At4g29270, Acid phosphatase, Arabidopsis thaliana

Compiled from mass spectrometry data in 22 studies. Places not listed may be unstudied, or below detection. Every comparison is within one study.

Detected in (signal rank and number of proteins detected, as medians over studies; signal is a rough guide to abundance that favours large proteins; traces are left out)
* root  no. 1200 of 6600 (5 studies, 520 to 2900)
* leaf  no. 1600 of 4300 (1 study)
* seedling  no. 1900 of 5400 (9 studies, middle half 1400 to 2600)
* seed  no. 2500 of 7800 (1 study)
* whole plant  no. 2900 of 4900 (3 studies, 2800 to 3000)

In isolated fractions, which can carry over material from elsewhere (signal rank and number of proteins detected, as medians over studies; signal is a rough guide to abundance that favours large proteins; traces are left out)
* hypocotyl, cytosol  no. 480 of 2900 (1 study)

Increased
* 72 h vs 48 h after imbibition — seeds of Arabidopsis thaliana Col-0 — 4.9× (n=3)
* nitrogen starvation vs control with nitrogen — Arabidopsis thaliana Col-0 plants — 2.1× (n=4)
* nitrogen starvation vs control with nitrogen, in atg5 knockout — Arabidopsis thaliana plants — 3.3× (n=4)

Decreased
* ciaf1-1 mutant vs wild type Col-0 — leaves of mature rosette of Arabidopsis thaliana — 1.4× (n=2)
* cold acclimation vs non-acclimated — apoplastic cell wall-associated proteins extracted with CaCl2 from rosettes of Arabidopsis thaliana accession Col-0 — 2.8× (n=4)
* 72 h white light vs 0 h (etiolated) — whole seedlings of Arabidopsis thaliana Col-0 grown 3 days in the dark — 2× (n=3)
* 96 h white light vs 0 h (etiolated) — whole seedlings of Arabidopsis thaliana Col-0 grown 3 days in the dark — 2.6× (n=3)
* 150 mM NaCl for 2 days vs untreated, in Col-0 — seedlings of Arabidopsis thaliana Col-0 — 1.7× (n=3)
* carbon starvation vs control with carbon — Arabidopsis thaliana Col-0 plants — 1.8× (n=4)
* carbon starvation vs control with carbon, in atg8 nine-gene mutant — Arabidopsis thaliana plants — 2.4× (n=4)